arl-1 ADP-ribosylation factor-like protein 1 in Caenorhabditis elegans

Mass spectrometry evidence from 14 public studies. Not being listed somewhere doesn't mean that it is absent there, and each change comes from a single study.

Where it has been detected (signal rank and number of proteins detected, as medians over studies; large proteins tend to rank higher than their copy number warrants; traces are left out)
L4 larva; #1300 of 6000 (1 study)
whole body; #1900 of 5100 (4 studies, 1800 to 2500)
intestine; #1200 of 2100 (1 study)
whole animal; #2200 of 6000 (1 study)
dauer larva; #1700 of 3100 (1 study)
larva; #1700 of 3300 (1 study)
young adult; #2200 of 4900 (1 study)
whole organism; #2500 of 4800 (4 studies, 1500 to 3100)

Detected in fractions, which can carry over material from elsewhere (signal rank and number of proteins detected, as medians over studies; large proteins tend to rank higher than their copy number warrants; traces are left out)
L4 larva, mitochondria; #630 of 5900 (1 study)

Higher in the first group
adult day 12 vs adult day 2, both control RNAi — whole adult Caenorhabditis elegans worms fed E. coli HT115 — 1.7-fold (n=5)

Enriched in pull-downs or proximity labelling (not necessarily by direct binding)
UNC-45-miniTurbo proximity labelling vs UNC-45-FLAG negative control — streptavidin pull-downs from young adult Caenorhabditis elegans with transgenes expressed in body wall muscle — quantified only in UNC-45 miniTurbo (n=5)

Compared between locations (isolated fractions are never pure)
gonad vs intestine, single-worm tissue — Caenorhabditis elegans — 3.6-fold lower (n=6)
gonad vs intestine, tissue pooled from five worms — Caenorhabditis elegans — 4.2-fold lower (n=4)
gonad vs intestine — Caenorhabditis elegans — 5.2-fold lower (n=3)